Title: nath-10 RNA cytidine acetyltransferase in Caenorhabditis elegans

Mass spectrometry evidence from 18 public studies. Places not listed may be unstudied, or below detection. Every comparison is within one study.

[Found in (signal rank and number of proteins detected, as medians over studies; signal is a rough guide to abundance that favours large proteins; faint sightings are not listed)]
• gonad: rank 620 of 2500 (1 study)
• L4 larva: rank 1600 of 6000 (1 study)
• whole animal: rank 1700 of 5000 (3 studies, 1700 to 1800)
• young adult: rank 1800 of 5200 (2 studies, 1200 to 2400)
• whole body: rank 2300 of 5200 (6 studies, 890 to 3300)
• larva: rank 1900 of 3300 (1 study)
• whole organism: rank 2500 of 4100 (4 studies, 1600 to 2800)

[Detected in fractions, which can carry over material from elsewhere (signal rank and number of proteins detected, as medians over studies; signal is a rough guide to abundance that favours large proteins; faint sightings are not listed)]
• whole animal, insoluble fraction: rank 1200 of 3900 (1 study)

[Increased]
• day 15 vs day 1 of adulthood, wild type, in whole adult C. elegans worms: 1.7x (n=4)

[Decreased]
• day 6 vs day 0, wild type, in insoluble protein aggregates from Caenorhabditis elegans: 1.6x (n=3)
• daf-2(e1370) vs wild type, both at day 15 of adulthood, in whole adult C. elegans worms: 5.5x (n=4)

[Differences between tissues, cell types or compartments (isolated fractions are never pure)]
• gonad vs intestine, single-worm tissue, in Caenorhabditis elegans: 15x higher (n=6)
• gonad vs intestine, tissue pooled from five worms, in Caenorhabditis elegans: 2.8x higher (n=4)